**5567848 (60S ribosomal protein L8) in Aedes aegypti**

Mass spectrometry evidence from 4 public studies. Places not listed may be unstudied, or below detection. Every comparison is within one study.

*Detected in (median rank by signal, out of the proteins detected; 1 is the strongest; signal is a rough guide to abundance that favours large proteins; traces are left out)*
- Aag-2 cells; rank 32 of 1400 (1 study)
- Aag-2 cells (Aedes aegypti with Chikungunya virus); rank 31 of 1300 (1 study)
- larva; rank 110 of 860 (1 study)
- adult female; rank 150 of 450 (1 study)
- embryo (Aedes aegypti with Wolbachia pipientis); rank 310 of 1000 (1 study)
- testis (Aedes aegypti with Wolbachia pipientis); rank 580 of 2400 (1 study)

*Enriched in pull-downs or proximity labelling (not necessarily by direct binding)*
- V5-ZIKV anchored capsid AC pull-down vs V5-eGFP pull-down — anti-V5 pull-downs from Aedes aegypti AF5 cells stably expressing a V5-tagged protein — quantified only in capsid AC (n=3)